# exoc-8 – EXOCyst component in Caenorhabditis elegans

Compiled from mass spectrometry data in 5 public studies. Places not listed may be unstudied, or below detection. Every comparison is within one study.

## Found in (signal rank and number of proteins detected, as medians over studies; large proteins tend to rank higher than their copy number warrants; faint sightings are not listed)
* young adult [no. 3200 of 5400 (1 study)]
* whole animal [no. 3600 of 5500 (2 studies, 3300 to 3800)]

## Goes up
* adult day 12 vs adult day 2, both control RNAi, in whole adult Caenorhabditis elegans worms fed E. coli HT115: 1.6-fold (n=5)

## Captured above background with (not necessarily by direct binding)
* GCN-1 pull-down vs N2 control, in GFP-Trap pull-downs from Caenorhabditis elegans: quantified only in GCN-1 IP (n=3)